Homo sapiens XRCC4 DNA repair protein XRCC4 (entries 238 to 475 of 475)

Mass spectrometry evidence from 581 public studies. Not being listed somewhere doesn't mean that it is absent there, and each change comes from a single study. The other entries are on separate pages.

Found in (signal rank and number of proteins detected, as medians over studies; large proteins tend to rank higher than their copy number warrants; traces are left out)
- SW1990 cells  #3600 of 7000 (1 study)
- SUM159PT cells  #3300 of 6000 (4 studies, 2700 to 4500)
- transplanted colon organoids  #2900 of 4700 (1 study)
- glioma stem cells  #4000 of 8500 (2 studies, 3200 to 4700)
- CD34+ hematopoietic stem/progenitor cells  #3600 of 7000 (1 study)
- Huh7 cells  #3700 of 7400 (8 studies, middle half 2900 to 4100)
- A673 cells  #3500 of 6300 (1 study)
- SK-N-SH cells (Homo sapiens with Severe acute respiratory syndrome coronavirus 2)  #3000 of 4600 (1 study)
- H441 cells  #3800 of 7700 (2 studies, 3700 to 4000)
- BE(2)-C cells  #3700 of 7400 (1 study)
- SNU-423 cells  #3500 of 6600 (1 study)
- prostate cancer cells  #4000 of 8400 (2 studies, 3400 to 4600)
- U1 cells (Homo sapiens with Human immunodeficiency virus 1)  #3500 of 6400 (1 study)
- IMR-90 cells  #3800 of 7500 (1 study)
- vertebra  #3300 of 5700 (1 study)
- Ewing sarcoma xenograft tumors (Homo sapiens with Mus musculus)  #3300 of 5600 (1 study)
- DAOY cells  #3400 of 5900 (2 studies, 3300 to 3400)
- liver endothelial cells  #4000 of 8400 (1 study)
- lung endothelial cells  #4100 of 8500 (1 study)
- peripheral blood leukemia cells  #3300 of 5600 (3 studies, 3200 to 3400)
- tumor pericytes  #3300 of 5600 (1 study)
- HLE-B3 cells  #3000 of 4600 (1 study)
- KMS-34 cells  #3000 of 4700 (1 study)
- iPSC-derived neural cells  #4000 of 8300 (1 study)
- brain endothelial cells  #4100 of 8500 (1 study)
- pancreatic cancer cells  #3700 of 7000 (2 studies, 3100 to 4300)
- hepatocytes  #3200 of 5200 (1 study)
- hTERT RPE-1 cells  #3900 of 7800 (2 studies)
- K029A cells  #3600 of 6600 (1 study)
- HEL cells  #3300 of 5500 (1 study)
- cortical organoids  #3100 of 4900 (1 study)
- iPSC-derived astrocytes (Homo sapiens with JC polyomavirus)  #3900 of 7600 (1 study)
- U251 cells  #3600 of 6600 (2 studies, 3300 to 4000)
- HUVEC-CS cells  #3400 of 5900 (1 study)
- iPS cells  #3800 of 7100 (2 studies, 2800 to 4800)
- CD4+CCR6+ T cells  #3100 of 5000 (1 study)
- cancer cell lines  #3700 of 6900 (2 studies, 3600 to 3800)
- EOL-1 cells  #3400 of 5900 (1 study)
- low-grade serous ovarian carcinoma cell lines  #3300 of 5500 (1 study)
- choroid plexus organoids  #3600 of 6300 (1 study)
- UT-7 cells  #3400 of 5900 (1 study)
- Huh7 cells (Homo sapiens with SARS coronavirus)  #3600 of 6500 (1 study)
- kidney endothelial cells  #4100 of 8500 (1 study)
- skin organoid epidermis  #3800 of 7100 (1 study)
- cultured breast cell line  #3700 of 6900 (1 study)
- OECM-1 cells  #3700 of 6700 (1 study)
- cerebral organoids  #3900 of 7500 (3 studies, 3400 to 5300)
- MCF-7 cells  #3900 of 7200 (13 studies, middle half 3000 to 4100)
- ERα-CALUX cells  #3100 of 4700 (1 study)
- N/TERT keratinocytes  #3100 of 4700 (1 study)
- peripheral blood AML blasts  #3400 of 5500 (1 study)
- A549 cells (Homo sapiens with Influenza A virus)  #4200 of 8600 (3 studies, 2700 to 4900)
- cancer-associated fibroblasts  #3700 of 6700 (2 studies, 3600 to 3900)
- cervical squamous cell carcinoma cells  #3600 of 6300 (1 study)
- MFM223 and MDA-MB-231 cells  #3800 of 6900 (1 study)
- CD4+ T cells  #4000 of 7700 (2 studies, 2800 to 5200)
- OV81.2 cells  #3900 of 7200 (1 study)
- synovial membrane  #3800 of 7000 (1 study)
- cultured adipocytes  #3600 of 6000 (1 study)
- SK-N-BE(2) cells (Homo sapiens with Human alphaherpesvirus 3)  #3400 of 5600 (1 study)
- Panc 10.05 cells  #3400 of 5500 (1 study)
- GP2d cells  #3800 of 6700 (1 study)
- LS1034 cells  #4100 of 7900 (1 study)
- PC-3 cells  #4000 of 7500 (4 studies, 3400 to 4400)
- H460 cells  #3800 of 6500 (1 study)
- BT-474 cells  #4000 of 7300 (2 studies, 3100 to 4900)
- HFFF-TERT fibroblasts (Homo sapiens with human cytomegalovirus)  #3500 of 5800 (1 study)
- Ishikawa cells  #3800 of 6800 (1 study)
- memory T cells  #3500 of 5500 (1 study)
- HFFF2 cells (Homo sapiens with Human betaherpesvirus 5)  #3800 of 6800 (1 study)
- JJN-3 cells  #4300 of 8400 (1 study)
- KM12 cells  #3900 of 6700 (1 study)
- colorectal tumor  #4700 of 10000 (1 study)
- NCI-H929 cells  #4300 of 8500 (1 study)
- Hs 578T cells  #3500 of 5600 (2 studies, 3100 to 3900)
- NCI-H1568 cells  #4000 of 7200 (1 study)
- endothelial colony forming cells  #4300 of 8300 (1 study)
- U2OS cells  #4100 of 7400 (9 studies, middle half 4000 to 4300)
- pelvis  #3500 of 5400 (1 study)
- bone marrow mesenchymal stem cells  #3600 of 5500 (2 studies, 2600 to 4500)
- NCI-H292 cells  #3700 of 6000 (1 study)
- breast  #3700 of 5900 (1 study)
- NB4 cells  #3700 of 6000 (1 study)
- QBI-293 cells  #4000 of 7000 (1 study)
- blood outgrowth endothelial cells  #4400 of 8300 (1 study)
- PLB-985 cells  #3700 of 5900 (1 study)
- fibroblasts (Homo sapiens with Murine respirovirus)  #4200 of 7300 (1 study)
- fibroblasts  #4200 of 7300 (3 studies, 4000 to 4600)
- mesenchymal stem cells  #4100 of 6900 (2 studies, 3900 to 4200)
- colorectal cancer organoids  #3900 of 6200 (1 study)
- OPM-2 cells  #4400 of 8100 (1 study)
- LP-1 cells  #4400 of 8100 (1 study)
- Ewing sarcoma cells  #4200 of 7300 (1 study)
- gastric cancer cell lines  #4200 of 7500 (1 study)
- kidney  #3900 of 6400 (1 study)
- OE33 cells  #3600 of 5500 (1 study)
- TT cells  #4400 of 8100 (1 study)
- MM6 cells  #3800 of 5900 (1 study)
- Kasumi-1 cells  #3800 of 5900 (1 study)
- OVCAR-3 cells  #4600 of 8700 (2 studies, 4400 to 4800)
- Hep3B2.1-7 cells  #4000 of 6600 (1 study)
- PNT1A cells  #3600 of 5300 (1 study)
- MD55A3 cells  #4400 of 7700 (1 study)
- HL-60 cells  #3800 of 5900 (1 study)
- Mono-Mac-6 cells  #3900 of 6000 (1 study)
- liver sinusoidal endothelial cells  #4100 of 6800 (1 study)
- midbrain organoids  #4000 of 6300 (1 study)
- N/TERT-1 keratinocytes  #4200 of 6900 (1 study)
- vertebra bone marrow  #3700 of 5400 (1 study)
- SK-BR-3 cells  #3800 of 5600 (1 study)
- MDA-MB-468 cells  #4100 of 6700 (3 studies, 3300 to 4600)
- RCC4 cells  #4000 of 6300 (1 study)
- medulloblastoma  #4400 of 7700 (2 studies, 3700 to 5200)
- iPSC-derived astrocytes  #4300 of 6900 (2 studies, 4100 to 4500)
- pleura  #3800 of 5500 (1 study)
- VL-17A cells  #4000 of 6100 (1 study)
- ME-1 cells  #3900 of 5800 (1 study)
- astrocytes  #3900 of 5600 (1 study)
- TEX cells  #4300 of 6800 (1 study)
- HFFF2 cells  #4300 of 6700 (1 study)
- pancreatic neuroendocrine neoplasm  #4400 of 7000 (1 study)
- pancreas  #4200 of 6200 (1 study)
- LNCaP cells  #4200 of 6400 (2 studies, 3900 to 4600)
- jejunal enterocytes  #4100 of 6200 (1 study)
- liver metastasis  #4400 of 7000 (1 study)
- cholangiocytes  #4700 of 7500 (1 study)
- colon organoids  #4700 of 7500 (1 study)
- tumor  #4300 of 6200 (1 study)
- hepatic stellate cells  #4400 of 6400 (1 study)
- kidney tubulointerstitium  #4600 of 6800 (1 study)
- osteosarcoma cells  #4700 of 7100 (1 study)
- lentoid bodies  #5200 of 8700 (1 study)
- iPSC-derived cardiac cells  #4700 of 6800 (1 study)
- ovarian tumor  #5100 of 8100 (2 studies, 4300 to 5900)
- MCF7 and T47D cells  #4900 of 7400 (1 study)
- medulloblastoma tumor  #5200 of 8300 (1 study)
- BT-20 cells  #5200 of 8100 (1 study)
- iPSC-derived retinal pigment epithelium  #5200 of 7600 (1 study)
- D283 Med cells  #6100 of 9600 (1 study)
- COR-L24 cells  #5800 of 8500 (1 study)

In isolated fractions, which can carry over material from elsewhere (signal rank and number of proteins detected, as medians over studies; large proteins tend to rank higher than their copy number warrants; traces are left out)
- IMR-90 cells, soluble fraction  #1700 of 7100 (1 study)
- LS1034 cells, culture medium  #1600 of 5700 (1 study)

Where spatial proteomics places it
- nucleus  NCI-H1568 cells, NCI-H1975 cells, NCI-H2009 cells, NCI-H727 cells, CFBE41o- cells
- nucleosol  HCC827 cells, MCF7 cells, NCI-H322 cells

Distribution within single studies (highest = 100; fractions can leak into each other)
- CAL-51 cells 100, T47D cells 61, MCF7 cells 60, HCC38 cells 56, down to HCC1419 cells 38
- KG-1a cells 100, SKM-1 cells 80, OCI-AML5 cells 67, KG-1 cells 67, down to SET-2 cells 17
- SK-MEL-1 cells 100, SH-4 cells 80, G-361 cells 72, A375 cells 70, down to SK-MEL-3 cells 32
- Kasumi-2 cells 100, HAL-01 cells 89, DND-41 cells 88, KOPN-8 cells 77, down to NALM-16 cells 4
- SU.86.86 cells 100, KYSE-270 cells 73, TT cells 53, COR-L24 cells 24
- HCT116 cells 100, HEK293T cells 46, RPE1 cells 43, U2OS cells 28
- SNU-387 cells 100, HLE cells 80, HuH-6 cells 65, PLC/PRF/5 cells 59, down to HuH-1 cells 32
- HPAC cells 100, AsPC-1 cells 80, SW1990 cells 49, Panc 10.05 cells 45, down to PANC-1 cells 35
- SNU-387 cells 100, HLE cells 82, Huh-6 cells 66, PH5CH-LTm cells 66, down to HuH-1 cells 33
- NOMO-1 cells 100, MOLM-16 cells 31, K562 cells 25
- fractions of HEK293T cells: whole 100, microsomes 41, SEC61b-positive ER membrane vesicles 29
- fractions of MDA-MB-231 cells: large extracellular vesicles 100, motile vesicles 16, blebbisomes 13, small extracellular vesicles 13

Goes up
- 24 h after induction vs uninduced, both DMSO vehicle — chromatin fraction of human BLaER1 cells — 1.8x (n=3)
- CHIR99021 vs untreated — concentrated conditioned medium of human bone marrow-derived multipotent stromal cells cultured in serum-free medium — 2.8x (n=4)
- paraquat (100 µM, 24 h) vs untreated — primary human brain microvascular endothelial cells — quantified only in paraquat (n=3)
- BT-549 triple-negative breast cancer cells vs non-tumorigenic MCF-10A cells — human BT-549 breast cancer cells vs human MCF-10A breast epithelial cells — 2.4x (n=9)
- embryoid body differentiation vs undifferentiated stem cells — embryoid bodies differentiated from human HS980 embryonic stem cells vs human HS980 embryonic stem cells — 1.3x (n=3)
- BRG1 knockout after 8 months vs early time point — human HCT116 colorectal cancer cells — 1.4x (n=2)
- iPSC 201B7 vs parental dermal fibroblasts — human induced pluripotent stem cells 201B7 vs human dermal fibroblasts HDF1388 in culture — 2.2x (n=3)
- chronic BRAF-inhibitor resistant vs parental, both DMSO-treated — human K029A melanoma cells — 1.7x (n=3)
- MALAT1 knockdown vs negative control — human LM3 hepatocellular carcinoma cells — 1.9x (n=3)
- STARD7 shRNA knockdown vs control shRNA — human MCF7 breast cancer cells — 1.5x (n=3)
- MDA-MB-231 triple-negative breast cancer cells vs non-tumorigenic MCF-10A cells — human MDA-MB-231 breast cancer cells vs human MCF-10A breast epithelial cells — 2.2x (n=9)
- wheldone (1 µM, 24 h) vs DMSO — human OV231 ovarian cancer cells — 1.8x (n=3)
- BCL2 inhibitor (72 h) vs DMSO — human high-grade serous ovarian cancer cells — 2.5x (n=3)
- day 59 duct-like organoids vs day 13 pancreatic progenitors — pancreatic cells differentiated in vitro from human embryonic stem cell line HUES8 — 1.5x (n=3)
- 5 uM brequinar (7 days) vs DMSO — human PaTu-8902 pancreatic cancer cells — 1.4x (n=3)
- palbociclib alone (enlarged) vs palbociclib plus Torin1 for 6 days — human RPE1 cells arrested in G1 with palbociclib — 1.3x (n=3)
- H2O2 (60 min) vs untreated — chromatin fraction of human U2OS cells — 1.6x (n=4)
- TA shRNA knockdown vs wild type (10 days) — human WaGa Merkel cell carcinoma cells — 1.6x (n=3)

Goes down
- 6 Gy irradiation (48 h) vs untreated, in PBRM1 knockout cells — human 1BR3-hTERT immortalized fibroblasts — 1.4x (n=2)
- 22Rv1 prostate cancer cells vs benign RWPE-1 cells, both in MEM — human 22Rv1 prostate cancer cells vs human RWPE-1 benign prostate epithelial cells — 2.3x (n=3)
- RTCB knockout vs non-targeting control, both pre-treated with interferon alpha — human A549 lung adenocarcinoma cells pre-treated with interferon alpha — quantified only in NTC control (n=4)
- 20 µM E2 vs untreated — human BT474 breast cancer cells — 1.5x (n=4)
- doxycycline-induced EWSR1-ERG knockdown vs untreated — human CHLA-25 Ewing sarcoma cells with doxycycline-inducible EWSR1-ERG shRNA — 1.6x (n=3)
- cortical organoids (IDMA medium) vs undifferentiated iPSCs — 10-week cortical organoids differentiated from human induced pluripotent stem cells vs human induced pluripotent stem cells (UCLiOO017-A-1 line) — 2x (n=3)
- cortical organoids (BrainPhys medium) vs undifferentiated iPSCs — 10-week cortical organoids differentiated from human induced pluripotent stem cells vs human induced pluripotent stem cells (UCLiOO017-A-1 line) — 4x (n=3)
- 90 days of differentiation vs undifferentiated stem cells — human neocortex-derived neuroepithelial stem cell cultures — 1.8x (n=3)
- diclofenac plus interleukin-6 vs interleukin-6 alone — human HepG2 hepatoma cells — 1.9x (n=3)
- diclofenac vs DMSO vehicle — human HepG2 hepatoma cells — 2.1x (n=3)
- PHD2 and GSTP1 double knockout vs control — human HT29 colorectal cancer cells — 1.6x (n=3)
- serum starvation (0.01% FBS, 1 day) vs complete medium — proliferative early-passage human IMR90 lung fibroblasts — 1.7x (n=3)
- Ngn2-induced neurons (18 days) vs hiPSCs — human hiPSC-derived Ngn2-induced neurons vs human hiPSCs — 2.7x (n=2)
- day 1 vs day 0 of neuronal differentiation — H9 human embryonic stem cells differentiating into induced neurons by NGN2 induction — 1.3x (n=2)
- day 4 vs day 0 of neuronal differentiation — H9 human embryonic stem cells differentiating into induced neurons by NGN2 induction — 1.4x (n=2)
- day 6 vs day 0 of neuronal differentiation — H9 human embryonic stem cells differentiating into induced neurons by NGN2 induction — 1.4x (n=2)
- day 8 vs day 0 of neuronal differentiation — H9 human embryonic stem cells differentiating into induced neurons by NGN2 induction — 1.3x (n=2); this study has 3 more such comparisons
- day 14 of neuronal induction vs undifferentiated iPSCs — human iPSC-derived cells carrying doxycycline-inducible NGN2, cultured feeder-free — 1.8x (n=3)
- day 60 vs day 5 of maturation, wild type — human iPSC-derived cardiomyocytes — 3.1x (n=3)
- day 7 of neuronal differentiation vs undifferentiated iPSCs — human KOLF2.1J iPSCs differentiated into neurons in culture — 1.6x (n=5)
- day 10 of neuronal differentiation vs undifferentiated iPSCs — human KOLF2.1J iPSCs differentiated into neurons in culture — 1.7x (n=5)
- day 14 of neuronal differentiation vs undifferentiated iPSCs — human KOLF2.1J iPSCs differentiated into neurons in culture — 1.6x (n=5)
- day 21 of neuronal differentiation vs undifferentiated iPSCs — human KOLF2.1J iPSCs differentiated into neurons in culture — 1.7x (n=5)
- day 28 of neuronal differentiation vs undifferentiated iPSCs — human KOLF2.1J iPSCs differentiated into neurons in culture — 3.2x (n=5)
- day 5 vs day 0 of doxycycline-induced NGN3 differentiation — human NGN3-inducible iPSC-derived neurons (NGN3m line) differentiated in culture — 2x (n=3)
- day 5 vs day 3 of doxycycline-induced NGN3 differentiation — human NGN3-inducible iPSC-derived neurons (NGN3m line) differentiated in culture — 2.4x (n=3)
- day 7 of differentiation vs day 0 iPSCs — human Ff-I01 iPSCs differentiated into hepatocyte-like cells in 2D culture — 1.5x (n=3)
- day 9 of differentiation vs day 0 iPSCs — human Ff-I01 iPSCs differentiated into hepatocyte-like cells in 2D culture — 1.5x (n=3)
- day 11 of differentiation vs day 0 iPSCs — human Ff-I01 iPSCs differentiated into hepatocyte-like cells in 2D culture — 1.9x (n=3)
- day 13 of differentiation vs day 0 iPSCs — human Ff-I01 iPSCs differentiated into hepatocyte-like cells in 2D culture — 2.8x (n=3); this study has 2 more such comparisons
- apical-out suspension culture vs Matrigel culture, both in differentiation medium for 6 days — human jejunal enteroids derived from adult stem cells — 2.3x (n=4)
- LNCaP prostate cancer cells vs benign RWPE-1 cells, both in MEM — human LNCaP prostate cancer cells vs human RWPE-1 benign prostate epithelial cells — 2.1x (n=3)
- day 120 vs day 40 in hSYN1::dTomato+ neurons — hSYN1::dTomato-positive cells FACS-sorted from telencephalic organoids grown from human H9 dual reporter stem cells — 1.3x (n=3)
- PC3 prostate cancer cells vs benign RWPE-1 cells, both in MEM — human PC3 prostate cancer cells vs human RWPE-1 benign prostate epithelial cells — 2.1x (n=3)
- day 8 vs day 0 of neuronal induction, 2D culture — human ReNcell neural stem cells differentiated into neurons — 1.4x (n=2)
- day 18 vs day 0 of neuronal induction, 2D culture — human ReNcell neural stem cells differentiated into neurons — 2.1x (n=2)
- day 8 vs day 0 of neuronal induction, 3D culture — human ReNcell neural stem cells differentiated into neurons — 1.9x (n=2)
- day 18 vs day 0 of neuronal induction, 3D culture — human ReNcell neural stem cells differentiated into neurons — 2x (n=2)
- CTCF degradation by IAA (24 h) vs untreated — human SEM B-cell acute lymphoblastic leukemia cells carrying an auxin-inducible degron on CTCF — 1.5x (n=3)
- CTCF degradation by IAA (48 h) vs untreated — human SEM B-cell acute lymphoblastic leukemia cells carrying an auxin-inducible degron on CTCF — 1.8x (n=3)
- MZ1-resistant vs parental — human SUM159 breast cancer cells — quantified only in parental (n=4)

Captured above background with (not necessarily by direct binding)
- BirA*-FTO pull-down vs NLS-BirA* — streptavidin BioID pull-downs from human HEK293 T-REx Flp-In cells — 2x (n=4)
- IQGAP3 promoter region 1 DNA pull-down vs control pull-down — biotinylated DNA pull-downs from nuclear extracts of human glioblastoma stem cells — 5x (n=2)
- IQGAP3 promoter region 2 DNA pull-down vs control pull-down — biotinylated DNA pull-downs from nuclear extracts of human glioblastoma stem cells — 6.3x (n=2)
- BirA*Flag-tLT330 pull-down vs BirA*Flag alone — streptavidin pull-downs from human HEK293 cells — 12x (n=3)
- anti-CCT3 IP vs mock IgG IP, cytoplasmic fraction — pull-downs from the cytoplasmic fraction of DSP-crosslinked human HEK293-F cells — quantified only in cytoplasm CCT3 (n=4)
- anti-CCT3 IP vs mock IgG IP, nuclear fraction — pull-downs from the nuclear fraction of DSP-crosslinked human HEK293-F cells — quantified only in nucleus CCT3 (n=4)
- double-stranded ISD vs single-stranded ISD DNA — nucleic acid affinity pull-downs from lysates of human THP-1 cells — 7.1x (n=3)

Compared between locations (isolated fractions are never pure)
- blood outgrowth endothelial cells vs umbilical vein endothelial cells, both untreated — Homo sapiens — 1.5x lower (n=3)
- HCT116 vs HCT15 cells, both with BSA vehicle — Homo sapiens — 1.5x higher (n=6)
- microsomes vs cell lysate — human HEK293T cells expressing cleavable epitope-tagged REEP5 — 1.9x lower (n=3)
- microsomes vs cell lysate — human HEK293T cells expressing cleavable epitope-tagged SEC61b — 2.4x lower (n=3)
- HT-29 cells vs iPSCs — Homo sapiens — 1.6x higher (n=3)
- RKO cells vs iPSCs — Homo sapiens — 1.5x higher (n=3)

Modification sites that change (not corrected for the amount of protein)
- S256 phosphorylation (Q13426): 10% serum (10 min) vs untreated — human ML-1 cells — 2.6x higher (n=4)
- S256 phosphorylation (Q13426): cisplatin for 24 h vs untreated, V5-CT45 cells — human OVCAR5 ovarian cancer cells — 2.2x lower (n=4)
- S259 phosphorylation (Q13426): Salmonella infection (30 min) vs uninfected — human HCT116 cells — 2x lower (n=3)
- S259 phosphorylation (Q13426): Salmonella infection for 2 h vs 30 min — human HCT116 cells — 1.6x higher (n=3)
- S260 phosphorylation (Q13426): 10% serum (10 min) vs untreated — human cardiac myocytes (HCM) in culture — 3.5x lower (n=4)
- S260 phosphorylation (Q13426): cisplatin for 24 h vs untreated, V5-CT45 cells — human OVCAR5 ovarian cancer cells — 2.2x lower (n=4)
- S260 phosphorylation (Q13426): vvDD-IL2 vaccinia virus infection vs mock — human PANC-1 pancreatic carcinoma cells — 1.4x higher (n=4)
- S315 phosphorylation (Q13426): 10% serum (10 min) vs untreated — human cardiac myocytes (HCM) in culture — 5x higher (n=4)
- S327 phosphorylation (Q13426): hypoxia and glucose deprivation vs normoxia and glucose-replete — human T24 bladder cancer cells — 6.3x higher (n=3)
- S328 phosphorylation (Q13426): overnight delay vs direct processing, both snap-frozen — mononuclear cells from acute myeloid leukemia patient blood, snap-frozen — 2.9x lower (n=2)